## PITHD1, PITH domain-containing protein, Gallus gallus

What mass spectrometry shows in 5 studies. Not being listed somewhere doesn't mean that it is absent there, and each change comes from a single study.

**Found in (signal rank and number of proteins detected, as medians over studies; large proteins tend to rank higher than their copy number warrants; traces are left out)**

• liver; no. 2800 of 5300 (1 study)
• DT40 cells; no. 3200 of 6100 (1 study)
• chondrogenic micromass culture; no. 3400 of 5900 (1 study)
• brain; no. 4400 of 6300 (1 study)

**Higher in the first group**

• chondrogenic micromass cultures from chicken embryonic limb bud chondroprogenitor cells; day 15 vs day 1 of chondrogenic culture: 1.6x (n=3)
• chondrogenic micromass cultures from chicken embryonic limb bud chondroprogenitor cells; day 6 vs day 1 of chondrogenic culture: 2x (n=3)

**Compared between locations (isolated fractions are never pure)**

• Gallus gallus embryo cells; migrasomes (collagen) vs cell body: 1.6x lower (n=3)
• Gallus gallus embryo cells; migrasomes (trypsin) vs cell body: 1.8x lower (n=2)